**Sphingolipid species in liver of male BKS-db/db mice on a control diet**

Livers were taken from diabetic, obese BKS-db/db mice, which lack a functional leptin receptor, after they had been fed a control diet. A targeted LC-MS/MS panel measured sphingomyelins, ceramides, dihydroceramides, hexosyl- and lactosylceramides, free sphingoid bases, and the atypical 1-deoxysphingolipids. The 1-deoxy species form when serine palmitoyltransferase uses alanine in place of serine. They lack the C1 hydroxyl and cannot be converted into complex sphingolipids or degraded by the usual route.

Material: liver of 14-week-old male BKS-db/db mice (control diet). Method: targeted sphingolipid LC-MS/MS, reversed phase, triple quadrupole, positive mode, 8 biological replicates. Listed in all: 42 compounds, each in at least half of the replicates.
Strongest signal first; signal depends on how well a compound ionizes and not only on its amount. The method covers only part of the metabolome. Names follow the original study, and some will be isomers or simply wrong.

{"rank": 1, "molecule": "SM 16:0;O2"}
{"rank": 2, "molecule": "Sphingosine"}
{"rank": 3, "molecule": "SM 24:1;O2"}
{"rank": 4, "molecule": "HexCer 18:1;O2/24:1"}
{"rank": 5, "molecule": "SM 22:0;O2"}
{"rank": 6, "molecule": "SM 18:0;O2"}
{"rank": 7, "molecule": "SM 24:0;O2"}
{"rank": 8, "molecule": "Cer 18:1;O2/24:0"}
{"rank": 9, "molecule": "HexCer 18:1;O2/24:0"}
{"rank": 10, "molecule": "Cer 18:1;O2/18:1"}
{"rank": 11, "molecule": "HexCer 18:1;O2/16:0"}
{"rank": 12, "molecule": "Cer 18:1;O2/22:0"}
{"rank": 13, "molecule": "Cer 18:1;O2/20:0"}
{"rank": 14, "molecule": "HexCer 18:1;O2/22:0"}
{"rank": 15, "molecule": "SM 14:0;O2"}
{"rank": 16, "molecule": "Cer 18:1;O2/18:0"}
{"rank": 17, "molecule": "Sphinganine"}
{"rank": 18, "molecule": "SM 18:1;O2"}
{"rank": 19, "molecule": "Cer 18:1;O2/23:0"}
{"rank": 20, "molecule": "HexCer 18:1;O2/18:0"}
{"rank": 21, "molecule": "HexCer 18:1;O2/20:0"}
{"rank": 22, "molecule": "Cer 18:1;O/20:0"}
{"rank": 23, "molecule": "Cer 18:1;O/24:1"}
{"rank": 24, "molecule": "Cer 18:1;O/22:0"}
{"rank": 25, "molecule": "Cer 18:1;O/24:0"}
{"rank": 26, "molecule": "Cer 18:1;O/22:1"}
{"rank": 27, "molecule": "Cer 18:0;O2/20:0"}
{"rank": 28, "molecule": "1-Deoxysphinganine"}
{"rank": 29, "molecule": "Cer 18:0;O2/24:0"}
{"rank": 30, "molecule": "Cer 18:0;O2/18:0"}
{"rank": 31, "molecule": "Cer 18:1;O/18:0"}
{"rank": 32, "molecule": "Cer 18:0;O2/22:0"}
{"rank": 33, "molecule": "Cer 18:0;O2/23:0"}
{"rank": 34, "molecule": "Cer 18:0;O/24:0"}
{"rank": 35, "molecule": "LacCer 18:1;O2/16:0"}
{"rank": 36, "molecule": "Cer 18:0;O2/16:0"}
{"rank": 37, "molecule": "LacCer 18:1;O2/18:0"}
{"rank": 38, "molecule": "Cer 18:0;O2/24:1"}
{"rank": 39, "molecule": "Cer 18:0;O/22:0"}
{"rank": 40, "molecule": "Cer 18:0;O/20:0"}
{"rank": 41, "molecule": "Cer 18:0;O/23:0"}
{"rank": 42, "molecule": "Cer 18:0;O/18:0"}

Sphingomyelin 16:0 gives the strongest signal, followed by free sphingosine, sphingomyelin 24:1 and hexosylceramide 24:1. The 1-deoxy ceramides and 1-deoxysphinganine make up only a small part of the panel.